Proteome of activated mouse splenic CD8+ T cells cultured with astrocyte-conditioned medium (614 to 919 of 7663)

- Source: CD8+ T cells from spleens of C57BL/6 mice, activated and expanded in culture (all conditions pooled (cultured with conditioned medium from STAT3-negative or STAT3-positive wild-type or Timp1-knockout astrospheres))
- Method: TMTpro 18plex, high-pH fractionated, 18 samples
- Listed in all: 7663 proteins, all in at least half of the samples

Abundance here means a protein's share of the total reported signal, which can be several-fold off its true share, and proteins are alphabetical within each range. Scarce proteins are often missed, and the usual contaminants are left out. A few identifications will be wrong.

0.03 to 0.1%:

| gene name | name |
| --- | --- |
| Aacs | Acetoacetyl-CoA synthetase |
| Abce1 | ATP-binding cassette sub-family E member 1 |
| Abcf1 | ATP-binding cassette sub-family F member 1 |
| Abcf2 | ATP-binding cassette sub-family F member 2 |
| Acaa2 | 3-ketoacyl-CoA thiolase, mitochondrial |
| Acin1 | Apoptotic chromatin condensation inducer in the nucleus |
| Acsf2 | Medium-chain acyl-CoA ligase ACSF2, mitochondrial |
| Actr2 | Actin-related protein 2 |
| Adss2 | Adenylosuccinate synthetase isozyme 2 |
| Agl | Glycogen debranching enzyme |
| Ago2 | Protein argonaute-2 |
| Agps | Alkyldihydroxyacetonephosphate synthase, peroxisomal |
| Ahsa1 | Activator of 90 kDa heat shock protein ATPase homolog 1 |
| Akap13 | A-kinase anchor protein 13 |
| Aldh9a1 | 4-trimethylaminobutyraldehyde dehydrogenase |
| Ap1g1 | AP-1 complex subunit gamma-1 |
| Apeh | Acylamino-acid-releasing enzyme |
| Aqr | RNA helicase aquarius |
| Arhgap45 | Rho GTPase-activating protein 45 |
| Ascc3 | Activating signal cointegrator 1 complex subunit 3 |
| Atad3a | ATPase family AAA domain-containing protein 3A |
| Atp2b1 | Plasma membrane calcium-transporting ATPase 1 |
| Atp5pd | ATP synthase peripheral stalk subunit d, mitochondrial |
| Atp6v1c1 | V-type proton ATPase subunit C 1 |
| Atxn2l | Ataxin-2-like protein |
| Baz1a | Bromodomain adjacent to zinc finger domain protein 1A |
| Bdh1 | D-beta-hydroxybutyrate dehydrogenase, mitochondrial |
| Brix1 | Ribosome biogenesis protein BRX1 homolog |
| Btaf1 | B-TFIID TATA-box binding protein associated factor 1 |
| Bzw1 | eIF5-mimic protein 2 |
| Cald1 | Caldesmon 1 |
| Capn1 | Calpain-1 catalytic subunit |
| Cdc37 | Hsp90 co-chaperone Cdc37 |
| Cdc73 | Parafibromin |
| Chd8 | Chromodomain-helicase-DNA-binding protein 8 |
| Cit | Citron Rho-interacting kinase |
| Ckap4 | Cytoskeleton-associated protein 4 |
| Ckb | Creatine kinase B-type |
| Clint1 | Clathrin interactor 1 |
| Cnp | 2',3'-cyclic-nucleotide 3'-phosphodiesterase |
| Cpsf1 | Cleavage and polyadenylation specificity factor subunit 1 |
| Cse1l | Exportin-2 |
| Csk | Tyrosine-protein kinase CSK |
| Ctnna1 | Catenin alpha-1 |
| Ctps1 | CTP synthase 1 |
| Cyrib | CYFIP-related Rac1 interactor B |
| Dbt | Lipoamide acyltransferase component of branched-chain alpha-keto acid dehydrogenase complex, mitochondrial |
| Ddost | Dolichyl-diphosphooligosaccharide--protein glycosyltransferase 48 kDa subunit |
| Ddx18 | ATP-dependent RNA helicase DDX18 |
| Dek | Protein DEK |
| Dhx37 | DEAH (Asp-Glu-Ala-His) box polypeptide 37 |
| Dkc1 | H/ACA ribonucleoprotein complex subunit DKC1 |
| Dlst | Dihydrolipoyllysine-residue succinyltransferase component of 2-oxoglutarate dehydrogenase complex, mitochondrial |
| Dnaja2 | DnaJ homolog subfamily A member 2 |
| Dnm1l | Dynamin-1-like protein |
| Dnttip2 | Deoxynucleotidyltransferase terminal-interacting protein 2 |
| Dpp3 | Dipeptidyl peptidase 3 |
| Dpp4 | Dipeptidyl peptidase 4 |
| Echs1 | Enoyl-CoA hydratase, mitochondrial |
| Ehd1 | EH domain-containing protein 1 |
| Eif3i | Eukaryotic translation initiation factor 3 subunit I |
| Eif4b | Eukaryotic translation initiation factor 4B |
| Elmo1 | Engulfment and cell motility protein 1 |
| Elp3 | Elongator complex protein 3 |
| Etf1 | Eukaryotic peptide chain release factor subunit 1 |
| Etfdh | Electron transfer flavoprotein-ubiquinone oxidoreductase, mitochondrial |
| Fnbp1 | Formin-binding protein 1 |
| Fryl | FRY like transcription coactivator |
| Ftsj3 | pre-rRNA 2'-O-ribose RNA methyltransferase FTSJ3 |
| Fubp3 | Far upstream element (FUSE) binding protein 3 |
| Gapvd1 | GTPase-activating protein and VPS9 domain-containing protein 1 |
| Gbf1 | Golgi-specific brefeldin A-resistance guanine nucleotide exchange factor 1 |
| Gimap7 | GTPase, IMAP family member 7 |
| Glod4 | Glyoxalase domain-containing protein 4 |
| Glrx3 | Glutaredoxin-3 |
| Gmps | GMP synthase [glutamine-hydrolyzing] |
| Gnb2 | Guanine nucleotide-binding protein G(I)/G(S)/G(T) subunit beta-2 |
| Gsn | Gelsolin |
| Gtf2f2 | General transcription factor IIF subunit 2 |
| H2-K1 | H-2 class I histocompatibility antigen, K-B alpha chain |
| H3c2 | Histone H3.2 |
| Hdac1 | Histone deacetylase 1 |
| Hells | Lymphocyte-specific helicase |
| Herc6 | E3 ISG15--protein ligase Herc6 |
| Hgs | Hepatocyte growth factor-regulated tyrosine kinase substrate |
| Hmgn5 | High mobility group nucleosome-binding domain-containing protein 5 |
| Hmox2 | Heme oxygenase 2 |
| Hnrnpa0 | Heterogeneous nuclear ribonucleoprotein A0 |
| Hnrnpab | Heterogeneous nuclear ribonucleoprotein A/B |
| Hnrnpc | Heterogeneous nuclear ribonucleoproteins C1/C2 |
| Hnrnph1 | Heterogeneous nuclear ribonucleoprotein H |
| Hnrnpll | Heterogeneous nuclear ribonucleoprotein L-like |
| Hnrnpr | Heterogeneous nuclear ribonucleoprotein Q |
| Hp1bp3 | Heterochromatin protein 1-binding protein 3 |
| Hsd17b12 | Very-long-chain 3-oxoacyl-CoA reductase |
| Hspa14 | Heat shock 70 kDa protein 14 |
| Iars2 | Isoleucine--tRNA ligase, mitochondrial |
| Idh2 | Isocitrate dehydrogenase [NADP], mitochondrial |
| Igf2bp3 | Insulin-like growth factor 2 mRNA-binding protein 3 |
| Ik | Protein Red |
| Ints1 | Integrator complex subunit 1 |
| Itgb1 | Integrin beta-1 |
| Jak1 | Tyrosine-protein kinase JAK1 |
| Kdm3a | Lysine-specific demethylase 3A |
| Khsrp | Far upstream element-binding protein 2 |
| Kif4 | Chromosome-associated kinesin KIF4 |
| Larp7 | La-related protein 7 |
| Letm1 | Mitochondrial proton/calcium exchanger protein |
| Lgals1 | Galectin-1 |
| Lima1 | LIM domain and actin-binding protein 1 |
| Lman2 | Vesicular integral-membrane protein VIP36 |
| Lmnb2 | Lamin-B2 |
| Lnpep | Leucyl-cystinyl aminopeptidase |
| Lrrc47 | Leucine-rich repeat-containing protein 47 |
| Lrrfip1 | Leucine-rich repeat flightless-interacting protein 1 |
| Ltn1 | E3 ubiquitin-protein ligase listerin |
| Luc7l3 | Luc7-like protein 3 |
| Me1 | NADP-dependent malic enzyme |
| Mia2 | Melanoma inhibitory activity protein 2 |
| Myo18a | Unconventional myosin-XVIIIa |
| Myo6 | Unconventional myosin-VI |
| Myo9b | Unconventional myosin-IXb |
| Naa25 | N-alpha-acetyltransferase 25, NatB auxiliary subunit |
| Nbas | Neuroblastoma amplified sequence |
| Nbeal2 | Neurobeachin-like protein 2 |
| Ncapg | Non-SMC condensin I complex, subunit G |
| Nckap1l | Nck-associated protein 1-like |
| Ncor1 | Nuclear receptor corepressor 1 |
| Ndufs2 | NADH dehydrogenase [ubiquinone] iron-sulfur protein 2, mitochondrial |
| Nemf | Ribosome quality control complex subunit NEMF |
| Nes | Nestin |
| Nomo1 | BOS complex subunit NOMO1 |
| Nop14 | Nucleolar protein 14 |
| Nop56 | Nucleolar protein 56 |
| Nup107 | Nuclear pore complex protein Nup107 |
| Nup155 | Nuclear pore complex protein Nup155 |
| Oga | Protein O-GlcNAcase |
| Pafah1b1 | Platelet-activating factor acetylhydrolase IB subunit beta |
| Pakap | PALM2-AKAP2 fusion protein |
| Parp3 | Protein mono-ADP-ribosyltransferase PARP3 |
| Pcca | Propionyl-CoA carboxylase alpha chain, mitochondrial |
| Phb1 | Prohibitin 1 |
| Pitpnb | Phosphatidylinositol transfer protein beta isoform |
| Plrg1 | Pleiotropic regulator 1 |
| Pola1 | DNA polymerase alpha catalytic subunit |
| Pole | DNA polymerase epsilon catalytic subunit A |
| Prkaa1 | 5'-AMP-activated protein kinase catalytic subunit alpha-1 |
| Prmt1 | Protein arginine N-methyltransferase 1 |
| Prpf4 | U4/U6 small nuclear ribonucleoprotein Prp4 |
| Prph | Peripherin |
| Prrc2a | Protein PRRC2A |
| Psma1 | Proteasome subunit alpha type-1 |
| Psmc6 | 26S proteasome regulatory subunit 10B |
| Ptk2b | Protein-tyrosine kinase 2-beta |
| Ptpn6 | Tyrosine-protein phosphatase non-receptor type 6 |
| Puf60 | Poly(U)-binding-splicing factor PUF60 |
| Pyhin1/Ifi214 | Pyrin and HIN domain-containing protein 1 |
| Rab3gap2 | Rab3 GTPase-activating protein non-catalytic subunit |
| Rab6a | Ras-related protein Rab-6A |
| Rapgef6 | Rap guanine nucleotide exchange factor (GEF) 6 |
| Rbbp6 | E3 ubiquitin-protein ligase RBBP6 |
| Rbm14 | RNA-binding protein 14 |
| Rbm28 | RNA-binding protein 28 |
| Rcc2 | Protein RCC2 |
| Rfc1 | Replication factor C subunit 1 |
| Rfc5 | Replication factor C subunit 5 |
| Rhoa | Transforming protein RhoA |
| Rnf20 | E3 ubiquitin-protein ligase BRE1A |
| Rpl11 | Large ribosomal subunit protein uL5 |
| Rpl14 | Large ribosomal subunit protein eL14 |
| Rps13 | Small ribosomal subunit protein uS15 |
| Rras2 | Ras-related protein R-Ras2 |
| Rrm1 | Ribonucleoside-diphosphate reductase large subunit |
| Sdhb | Succinate dehydrogenase [ubiquinone] iron-sulfur subunit, mitochondrial |
| Sec23b | Protein transport protein Sec23B |
| Sec23ip | SEC23-interacting protein |
| Sec24c | SEC24 homolog C, COPII coat complex component |
| Sec63 | Translocation protein SEC63 homolog |
| Serpinb9 | Leukocyte elastase inhibitor |
| Sh3kbp1 | SH3 domain-containing kinase-binding protein 1 |
| Slc12a7 | Solute carrier family 12 member 7 |
| Slc25a11 | Mitochondrial 2-oxoglutarate/malate carrier protein |
| Snrnp70 | U1 small nuclear ribonucleoprotein 70 kDa |
| Snx5 | Sorting nexin-5 |
| Srpra | Signal recognition particle receptor subunit alpha |
| Srsf2 | Serine/arginine-rich splicing factor 2 |
| Srsf6 | Serine/arginine-rich splicing factor 6 |
| Stk10 | Serine/threonine-protein kinase 10 |
| Stk4 | Serine/threonine-protein kinase 4 |
| Tecpr1 | Tectonin beta-propeller repeat-containing protein 1 |
| Tes | Testin |
| Thoc2 | THO complex subunit 2 |
| Tmed2 | Transmembrane emp24 domain-containing protein 2 |
| Trnt1 | CCA tRNA nucleotidyltransferase 1, mitochondrial |
| Trrap | Transformation/transcription domain-associated protein |
| Uba2 | SUMO-activating enzyme subunit 2 |
| Ubap2l | Ubiquitin-associated protein 2-like |
| Uhrf1 | E3 ubiquitin-protein ligase UHRF1 |
| Uqcrc1 | Cytochrome b-c1 complex subunit 1, mitochondrial |
| Usp14 | Ubiquitin carboxyl-terminal hydrolase 14 |
| Usp24 | Ubiquitin carboxyl-terminal hydrolase 24 |
| Usp47 | Ubiquitin carboxyl-terminal hydrolase 47 |
| Utp14a | U3 small nucleolar RNA-associated protein 14 homolog A |
| Utp15 | U3 small nucleolar RNA-associated protein 15 homolog |
| Utp6 | U3 small nucleolar RNA-associated protein 6 homolog |
| Vdac1 | Non-selective voltage-gated ion channel VDAC1 |
| Vps13a | Intermembrane lipid transfer protein VPS13A |
| Wapl | Wings apart-like protein homolog |
| Xpo5 | Exportin-5 |
| Xrcc6 | X-ray repair cross-complementing protein 6 |
| Xrn2 | 5'-3' exoribonuclease 2 |
| Ylpm1 | YLP motif-containing protein 1 |
| Zc3h11a | Zinc finger CCCH domain-containing protein 11A |
| Zfr | Zinc finger RNA-binding protein |

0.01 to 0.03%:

| symbol | description |
| --- | --- |
| Actn1 | Alpha-actinin-1 |
| Afg2a | ATPase family gene 2 protein homolog A |
| Aimp1 | Aminoacyl tRNA synthase complex-interacting multifunctional protein 1 |
| Akr1b1 | Aldo-keto reductase family 1 member B1 |
| Ankrd44 | Serine/threonine-protein phosphatase 6 regulatory ankyrin repeat subunit B |
| Anxa4 | Annexin A4 |
| Arfgap2 | ADP-ribosylation factor GTPase-activating protein 2 |
| Arfgef2 | Brefeldin A-inhibited guanine nucleotide-exchange protein 2 |
| Asph | Aspartyl/asparaginyl beta-hydroxylase |
| Atp5pb | ATP synthase peripheral stalk subunit b, mitochondrial |
| Blmh | Bleomycin hydrolase |
| Ctnnd1 | Catenin delta-1 |
| Ctr9 | RNA polymerase-associated protein CTR9 homolog |
| Cul5 | Cullin-5 |
| Dcps | m7GpppX diphosphatase |
| Ddx39a | ATP-dependent RNA helicase DDX39A |
| Dip2b | Disco-interacting protein 2 homolog B |
| Dnajc8 | DnaJ homolog subfamily C member 8 |
| Edc4 | Enhancer of mRNA-decapping protein 4 |
| Eif3d | Eukaryotic translation initiation factor 3 subunit D |
| Eloc | Elongin-C |
| Fubp1 | Far upstream element-binding protein 1 |
| Fyb1 | FYN-binding protein 1 |
| Gigyf2 | GRB10-interacting GYF protein 2 |
| Gmds | GDP-mannose 4,6 dehydratase |
| Gnl2 | Nucleolar GTP-binding protein 2 |
| Golga4 | Golgin subfamily A member 4 |
| Golga5 | Golgin subfamily A member 5 |
| Grpel1 | GrpE protein homolog 1, mitochondrial |
| Iap | IgE-binding protein |
| Idh3g | Isocitrate dehydrogenase [NAD] subunit gamma 1, mitochondrial |
| Itgav | Integrin alpha-V |
| Itsn2 | Intersectin-2 |
| Kif20a | Kinesin-like protein KIF20A |
| Kif2a | Kinesin-like protein KIF2A |
| Klc1 | Kinesin light chain 1 |
| Lbr | Delta(14)-sterol reductase LBR |
| Mmut | Methylmalonyl-CoA mutase, mitochondrial |
| Mogs | Mannosyl-oligosaccharide glucosidase |
| Mta1 | Metastasis-associated protein MTA1 |
| Mta2 | Metastasis-associated protein MTA2 |
| Mycbp2 | E3 ubiquitin-protein ligase MYCBP2 |
| Ndufa9 | NADH dehydrogenase [ubiquinone] 1 alpha subcomplex subunit 9, mitochondrial |
| Nucb1 | Nucleobindin-1 |
| Nup188 | Nucleoporin NUP188 |
| Ogt | UDP-N-acetylglucosamine--peptide N-acetylglucosaminyltransferase 110 kDa subunit |
| P4ha1 | Prolyl 4-hydroxylase subunit alpha-1 |
| Paics | Bifunctional phosphoribosylaminoimidazole carboxylase/phosphoribosylaminoimidazole succinocarboxamide synthetase |
| Pcm1 | Pericentriolar material 1 protein |
| Pcnp | PEST proteolytic signal-containing nuclear protein |
| Pi4ka | Phosphatidylinositol 4-kinase alpha |
| Pnn | Pinin |
| Pnpt1 | Polyribonucleotide nucleotidyltransferase 1, mitochondrial |
| Prdx6 | Peroxiredoxin-6 |
| Psmb1 | Proteasome subunit beta type-1 |
| Psmd13 | 26S proteasome non-ATPase regulatory subunit 13 |
| Rab3gap1 | Rab3 GTPase-activating protein catalytic subunit |
| Rack1 | Small ribosomal subunit protein RACK1 |
| Rbbp7 | Histone-binding protein RBBP7 |
| Rbm10 | RNA-binding protein 10 |
| Rpl34 | Large ribosomal subunit protein eL34 |
| Rplp0 | Large ribosomal subunit protein uL10 |
| Rps7 | Small ribosomal subunit protein eS7 |
| Sart3 | Spliceosome associated factor 3, U4/U6 recycling protein |
| Sf3a3 | Splicing factor 3A subunit 3 |
| Skic3 | Superkiller complex protein 3 |
| Slc25a4 | ADP/ATP translocase 1 |
| Slfn1 | Schlafen family member 1 |
| Smarcc2 | SWI/SNF complex subunit SMARCC2 |
| Snw1 | SNW domain-containing protein 1 |
| Sp110 | Sp110 nuclear body protein |
| Spag9 | C-Jun-amino-terminal kinase-interacting protein 4 |
| Sptlc2 | Serine palmitoyltransferase 2 |
| Srpk1 | SRSF protein kinase 1 |
| Stat1 | Signal transducer and activator of transcription 1 |
| Stat3 | Signal transducer and activator of transcription 3 |
| Sun2 | SUN domain-containing protein 2 |
| Tbrg4 | FAST kinase domain-containing protein 4 |
| Tnpo1 | Transportin-1 |
| Twf1 | Twinfilin-1 |
| U2surp | U2 snRNP-associated SURP motif-containing protein |
| Uba6 | Ubiquitin-like modifier-activating enzyme 6 |
| Ubr2 | E3 ubiquitin-protein ligase UBR2 |
| Umps | Uridine 5'-monophosphate synthase |
| Vapa | Vesicle-associated membrane protein-associated protein A |
| Xab2 | Pre-mRNA-splicing factor SYF1 |
| Xpnpep1 | Xaa-Pro aminopeptidase 1 |
| Xrcc5 | X-ray repair cross-complementing protein 5 |
| Ywhaq | 14-3-3 protein theta |
| Ywhaz | 14-3-3 protein zeta/delta |
| Zc3h15 | Zinc finger CCCH domain-containing protein 15 |
| Zc3h18 | Zinc finger CCCH domain-containing protein 18 |